Mus musculus Tmem2 (Transmembrane protein 2)

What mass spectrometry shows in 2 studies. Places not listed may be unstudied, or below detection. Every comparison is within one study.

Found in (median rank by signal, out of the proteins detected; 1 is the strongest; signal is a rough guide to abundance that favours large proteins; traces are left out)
- tendon [rank 1200 of 2300 (1 study)]

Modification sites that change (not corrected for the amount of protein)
- S53 phosphorylation (UID47913): mouse IB10 embryonic stem cells | 0.1 Gy X-rays vs unirradiated, 0.5 h after irradiation | 1.7-fold higher (n=6)
- S53 phosphorylation (UID47913): mouse IB10 embryonic stem cells | 1 Gy X-rays vs unirradiated, 0.5 h after irradiation | 1.6-fold higher (n=6)